== tRNA N6-adenosine threonylcarbamoyltransferase (OSGEP) in Homo sapiens (entries 1 to 212 of 637) ==

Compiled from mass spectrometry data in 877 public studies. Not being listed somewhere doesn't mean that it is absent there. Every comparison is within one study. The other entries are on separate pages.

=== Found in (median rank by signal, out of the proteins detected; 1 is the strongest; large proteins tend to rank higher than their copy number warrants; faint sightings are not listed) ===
- LN-18 cells | no. 440 of 2300 (1 study)
- LS180 cells | no. 1300 of 11000 (1 study)
- lymphoma cell lines | no. 1300 of 9100 (1 study)
- iPSC-derived dopaminergic neurons | no. 1300 of 8800 (1 study)
- NCI-H2030 cells | no. 1100 of 5600 (2 studies, 920 to 1200)
- naive T cells | no. 1100 of 5400 (1 study)
- HL-60 cells | no. 1100 of 5400 (5 studies, 730 to 3300)
- NCI-H660 cells | no. 1400 of 9500 (1 study)
- CD4+ T cells | no. 1400 of 7700 (3 studies, 1100 to 5000)
- AML blasts | no. 1200 of 5800 (2 studies, 500 to 2000)
- memory T cells | no. 1200 of 5500 (1 study)
- CD34+ hematopoietic stem/progenitor cells | no. 1400 of 7000 (1 study)
- trophectoderm-like cells | no. 1600 of 8600 (1 study)
- mobilized peripheral blood CD34+ cells | no. 1500 of 8300 (1 study)
- JeKo-1 cells | no. 1300 of 5500 (1 study)
- naive B cells | no. 990 of 3300 (2 studies, 670 to 1300)
- WaGa cells (Homo sapiens with Merkel cell polyomavirus) | no. 1100 of 4200 (1 study)
- HEK293 Flp-In cells | no. 1600 of 8400 (1 study)
- HEK293A cells | no. 1200 of 4400 (1 study)
- prostate tumor orthograft (Homo sapiens with Mus musculus) | no. 980 of 3000 (1 study)
- leukemic stem/progenitor cells | no. 1600 of 7800 (1 study)
- MV4-11 cells | no. 1500 of 6300 (6 studies, 760 to 1900)
- Flp-In 293 cells | no. 1600 of 7700 (1 study)
- jejunal enteroids | no. 1500 of 6700 (1 study)
- CD8+ T cells | no. 960 of 2600 (3 studies, 920 to 1200)
- endometrium | no. 1200 of 4000 (1 study)
- MFM223 and MDA-MB-231 cells | no. 1600 of 6900 (1 study)
- PSN1 cells | no. 1800 of 8900 (1 study)
- iPSC-derived microglia | no. 1600 of 6500 (3 studies, 1100 to 2100)
- patient-derived tumoroids | no. 1700 of 6600 (1 study)
- SNU-C5 cells (Homo sapiens with Escherichia coli) | no. 2000 of 9100 (1 study)
- medulloblastoma | no. 1800 of 7700 (2 studies, 1700 to 1900)
- MOLM-13 cells | no. 1600 of 5800 (3 studies, 1100 to 2300)
- endothelial colony forming cells | no. 1900 of 8300 (1 study)
- Jurkat cells | no. 1600 of 6200 (17 studies, middle half 1300 to 1900)
- MEG-01 cells | no. 1800 of 7300 (2 studies, 1600 to 1900)
- monocyte-derived mature dendritic cells (Homo sapiens with Human alphaherpesvirus 1) | no. 1300 of 3900 (1 study)
- HUVEC | no. 1900 of 8500 (3 studies, 1900 to 2100)
- monocyte-derived mature dendritic cells (Homo sapiens with Human alphaherpesvirus 2) | no. 1300 of 3900 (1 study)
- jejunal enterocytes | no. 1700 of 6200 (1 study)
- iPSC-derived midbrain progenitor cells | no. 1700 of 6700 (1 study)
- cardiac endothelial cells | no. 2000 of 8400 (1 study)
- chronic lymphocytic leukemia cells | no. 1300 of 3800 (3 studies, 1100 to 1300)
- Ramos cells | no. 1600 of 5500 (4 studies, 1500 to 2800)
- cultured cancer cells | no. 2000 of 8300 (1 study)
- organotypic epidermis | no. 1800 of 6700 (1 study)
- medulloblastoma tumor | no. 2000 of 8300 (1 study)
- DKFZ-BT40 cells | no. 1600 of 5600 (1 study)
- jejunal mucosa | no. 1700 of 6400 (1 study)
- SNU-C5 cells | no. 2000 of 8000 (1 study)
- OCI-AML2 cells | no. 1600 of 5200 (2 studies, 1100 to 2100)
- CD4+ CAR-T cells | no. 1600 of 5100 (1 study)
- BT-549 cells | no. 1700 of 5900 (4 studies, 1300 to 2600)
- NIH:OVCAR-3 cells | no. 1600 of 4900 (1 study)
- mature monocyte-derived dendritic cells | no. 1400 of 3800 (1 study)
- kidney endothelial cells | no. 2100 of 8500 (1 study)
- TEX cells | no. 1900 of 6800 (1 study)
- liver endothelial cells | no. 2100 of 8400 (1 study)
- lung endothelial cells | no. 2100 of 8500 (1 study)
- brain endothelial cells | no. 2100 of 8500 (1 study)
- RC-K8 cells | no. 2000 of 7800 (1 study)
- peripheral blood leukocytes | no. 1500 of 4100 (1 study)
- aortic endothelial cells | no. 2200 of 8600 (1 study)
- Mono-Mac-6 cells | no. 1800 of 6000 (1 study)
- T24 cells | no. 1800 of 5700 (3 studies, 560 to 3200)
- embryoid bodies | no. 2300 of 9500 (1 study)
- articular chondrocytes | no. 2000 of 7200 (1 study)
- Merkel cell carcinoma xenograft tumor (Homo sapiens with Mus musculus) | no. 2400 of 11000 (1 study)
- colorectal adenoma | no. 1700 of 5200 (2 studies, 1600 to 1800)
- THP-1 macrophages | no. 1800 of 5500 (7 studies, 970 to 2100)
- liver metastasis | no. 2000 of 7000 (1 study)
- melanoma | no. 2000 of 7300 (3 studies, 1600 to 4000)
- DKFZ-BT66 cells | no. 1800 of 5700 (1 study)
- SUP-T1 cells | no. 1200 of 2700 (2 studies, 910 to 1600)
- ALL-SIL cells | no. 1400 of 3300 (1 study)
- A549 cells (Homo sapiens with Simian adenovirus Y25 with Severe acute respiratory syndrome coronavirus 2) | no. 1900 of 6400 (1 study)
- iPSC-derived macrophages | no. 1800 of 5300 (3 studies, 1700 to 2000)
- THP-1 macrophages (Homo sapiens with Vaccinia virus) | no. 2000 of 7200 (1 study)
- lung | no. 2100 of 7300 (4 studies, 780 to 3200)
- MM6 cells | no. 1900 of 5900 (1 study)
- MKL-1 cells (Homo sapiens with Merkel cell polyomavirus) | no. 1500 of 3900 (1 study)
- differentiated neurons | no. 1400 of 3200 (1 study)
- neural stem cells | no. 2200 of 8400 (2 studies, 2000 to 2500)
- monocyte-derived mature dendritic cells | no. 1500 of 3900 (1 study)
- UM-UC-3 cells | no. 1800 of 5200 (1 study)
- PEER cells | no. 1400 of 3400 (1 study)
- mature monocyte-derived dendritic cells (Homo sapiens with human herpesvirus 1) | no. 1500 of 3800 (1 study)
- BT-474 cells | no. 1900 of 5800 (4 studies, 1500 to 3200)
- HEK293T cells | no. 1800 of 5500 (42 studies, middle half 1400 to 2700)
- AML cells | no. 1900 of 5800 (4 studies, 360 to 3300)
- NCI-H1975 cells | no. 1800 of 5500 (2 studies, 1800 to 1900)
- 1321N1 cells | no. 2600 of 11000 (1 study)
- blood outgrowth endothelial cells | no. 2300 of 8300 (1 study)
- LX-2 cells | no. 2100 of 7300 (2 studies, 2000 to 2200)
- hESC-derived organoids | no. 2100 of 7200 (1 study)
- CaOV3 cells | no. 1800 of 5000 (1 study)
- T cells | no. 1500 of 3500 (6 studies, 960 to 2100)
- EA.hy926 cells | no. 2200 of 7900 (2 studies, 1700 to 2800)
- CD3+ T cells | no. 1400 of 3100 (1 study)
- head and neck squamous cell carcinoma tumor | no. 2400 of 9200 (1 study)
- PeTa cells | no. 1500 of 3700 (1 study)
- RKO cells | no. 2000 of 5900 (7 studies, 1100 to 4700)
- P12-ICHIKAWA cells | no. 1500 of 3300 (1 study)
- NCH82 cells | no. 1300 of 2600 (1 study)
- Kasumi-1 cells | no. 1800 of 5000 (2 studies, 1600 to 2100)
- A549-ACE2 cells (Homo sapiens with Severe acute respiratory syndrome coronavirus 2) | no. 2000 of 5700 (3 studies, 1700 to 2800)
- LPS141 cells | no. 2100 of 6600 (1 study)
- bone marrow plasma cells | no. 2000 of 5900 (1 study)
- SK-MEL-2 cells | no. 2100 of 6600 (1 study)
- UT-7 cells | no. 2000 of 5900 (1 study)
- induced regulatory T cells | no. 1500 of 3500 (1 study)
- U251 cells | no. 2100 of 6600 (2 studies, 1700 to 2500)
- EOL-1 cells | no. 2000 of 5900 (1 study)
- mature monocyte-derived dendritic cells (Homo sapiens with human herpesvirus 2) | no. 1600 of 3800 (1 study)
- PC-3 cells | no. 2100 of 6400 (9 studies, middle half 1800 to 2300)
- THP-1 cells | no. 1800 of 4400 (17 studies, middle half 1400 to 1900)
- adrenal gland | no. 2200 of 6900 (2 studies, 1600 to 2800)
- thyroid gland | no. 1700 of 4100 (2 studies, 1400 to 2000)
- CCRF-CEM cells | no. 1600 of 3600 (1 study)
- KG-1 cells | no. 2100 of 6000 (1 study)
- SCC13 cells | no. 1800 of 4400 (1 study)
- ES-2 cells | no. 1900 of 4800 (1 study)
- MRC-5 cells | no. 2100 of 5900 (1 study)
- BLM cells | no. 2400 of 7700 (1 study)
- IGROV1 cells | no. 1900 of 5200 (1 study)
- KURAMOCHI cells | no. 1900 of 5100 (1 study)
- conventional CD4+ T cells | no. 1500 of 3000 (1 study)
- thymus | no. 1500 of 3100 (1 study)
- honeycomb cyst airway | no. 1600 of 3500 (1 study)
- pancreatic tumor | no. 2400 of 8200 (2 studies, 600 to 4300)
- H1299 cells | no. 2300 of 7300 (3 studies, 2000 to 3100)
- PLB-985 cells | no. 2100 of 5900 (1 study)
- GSC456 glioblastoma stem cells | no. 2300 of 7000 (1 study)
- K562 cells | no. 2100 of 5900 (23 studies, middle half 1600 to 2300)
- skin-derived mast cells | no. 1700 of 4100 (1 study)
- umbilical cord blood | no. 1300 of 2200 (1 study)
- B cells | no. 1500 of 2900 (3 studies, 790 to 3600)
- HEK293 cells | no. 2200 of 6600 (39 studies, middle half 1800 to 2800)
- RS4;11 cells | no. 2100 of 5800 (1 study)
- OCI-AML5 cells | no. 2100 of 5900 (1 study)
- SK-MEL-147 cells | no. 2400 of 8000 (1 study)
- cerebral organoids | no. 2300 of 7200 (4 studies, 1400 to 3100)
- exocrine pancreas | no. 2100 of 5800 (2 studies, 2000 to 2100)
- HFF-1 cells | no. 2300 of 7200 (2 studies, 2100 to 2600)
- KARPAS-45 cells | no. 1600 of 3400 (1 study)
- A549-ACE2 cells | no. 2100 of 5700 (3 studies, 1600 to 2800)
- pancreas | no. 1900 of 4500 (5 studies, 900 to 3000)
- HCT-15 cells | no. 2000 of 5400 (1 study)
- KG-1a cells | no. 2100 of 6000 (1 study)
- LOUCY cells | no. 1700 of 3600 (1 study)
- regulatory T cells | no. 1500 of 3100 (1 study)
- A2780 cells | no. 2400 of 7300 (3 studies, 1900 to 2600)
- kidney tubules | no. 2000 of 5000 (1 study)
- SW480 cells | no. 2300 of 6900 (7 studies, 1900 to 4800)
- small airway | no. 1400 of 2600 (1 study)
- MDA-MB-468 cells | no. 2100 of 5600 (5 studies, 1300 to 2900)
- monocyte-derived macrophages | no. 2100 of 5700 (6 studies, 570 to 3000)
- T-ALL cells | no. 2400 of 7500 (1 study)
- rectal cancer | no. 1800 of 4000 (1 study)
- SET-2 cells | no. 2200 of 5900 (1 study)
- OCI-Ly1 cells | no. 2500 of 7900 (1 study)
- Hs 578T cells | no. 2100 of 5500 (1 study)
- NALM-6 cells | no. 2600 of 8100 (1 study)
- PL-21 cells | no. 2100 of 5700 (1 study)
- SIG-M5 cells | no. 2200 of 5800 (1 study)
- tonsil | no. 2000 of 5000 (1 study)
- iPSC-derived endothelial cells | no. 2300 of 6700 (1 study)
- pancreatic neuroendocrine neoplasm | no. 2400 of 7000 (1 study)
- brain | no. 2000 of 4900 (4 studies, 1800 to 3500)
- monocytes | no. 1400 of 2300 (1 study)
- A673 cells | no. 2200 of 5900 (2 studies, 1800 to 2600)
- HEL cells | no. 2100 of 5500 (1 study)
- skin tumor | no. 2300 of 6500 (1 study)
- SW1463 cells | no. 2700 of 8600 (1 study)
- telencephalic organoids | no. 2200 of 5900 (1 study)
- H441 cells | no. 2500 of 7700 (2 studies, 2300 to 2800)
- MO3.13 cells | no. 1600 of 3200 (1 study)
- PC-3 and PC-3M cells | no. 1500 of 2600 (1 study)
- T-REx-293 cells | no. 2400 of 7100 (2 studies, 2100 to 2700)
- THP-1 cells (Homo sapiens with Semliki Forest virus) | no. 2000 of 4900 (1 study)
- ovarian tumor | no. 2500 of 7300 (3 studies, 2100 to 2500)
- NCI-H23 cells | no. 2300 of 6100 (2 studies, 1500 to 3000)
- OE19 cells | no. 1700 of 3200 (1 study)
- HSB-2 cells | no. 1700 of 3300 (1 study)
- activated CD4+ T cells | no. 1700 of 3400 (1 study)
- OVSAHO cells | no. 2100 of 5000 (1 study)
- SaOS-2 cells | no. 2100 of 5400 (2 studies, 1900 to 2400)
- SKOV3-IP1 cells | no. 2300 of 6300 (1 study)
- bone marrow leukemic blasts | no. 1400 of 2200 (1 study)
- OECM-1 cells | no. 2400 of 6700 (1 study)
- imBMEP-A cells | no. 1700 of 3500 (1 study)
- A549 cells (Homo sapiens with Influenza A virus) | no. 2500 of 7100 (4 studies, 1900 to 5500)
- THP-1 cells (Homo sapiens with Mycobacterium marinum) | no. 1600 of 3100 (1 study)
- MOLT-16 cells | no. 1700 of 3400 (1 study)
- internal thoracic artery endothelial cells | no. 1600 of 3000 (1 study)
- primary hepatocytes | no. 2200 of 5400 (2 studies, 1900 to 2500)
- iPSC-derived neurons | no. 2600 of 7500 (4 studies, 1800 to 4400)
- Huh1 cells | no. 2300 of 5900 (2 studies, 2100 to 2400)
- U2OS cells | no. 2400 of 6400 (15 studies, middle half 2000 to 3100)
- HPB-ALL cells | no. 1700 of 3200 (1 study)
- macrophages | no. 1800 of 3600 (2 studies, 900 to 2700)
- SUM159PT cells | no. 2200 of 5600 (5 studies, 1600 to 3700)
- neural progenitor cells | no. 2600 of 7300 (3 studies, 2500 to 3200)
- SW620 cells | no. 2400 of 6700 (4 studies, 2100 to 3500)
- cardiac organoids | no. 2200 of 5200 (2 studies, 1600 to 2700)
- MRC-5 cells (Homo sapiens with Simian adenovirus Y25 with Severe acute respiratory syndrome coronavirus 2) | no. 2300 of 5900 (1 study)
- cerebellum | no. 1800 of 3500 (2 studies, 1700 to 1900)
- hematopoietic stem cells | no. 1800 of 3500 (1 study)
- mammary epithelial and breast cancer cell lines | no. 2000 of 4300 (1 study)
- pancreatic islets | no. 2200 of 5200 (2 studies, 2100 to 2300)
- iPSC-derived astrocytes | no. 2500 of 6900 (3 studies, 1700 to 3900)
- MOLT-4 cells | no. 2300 of 5600 (2 studies, 1800 to 2700)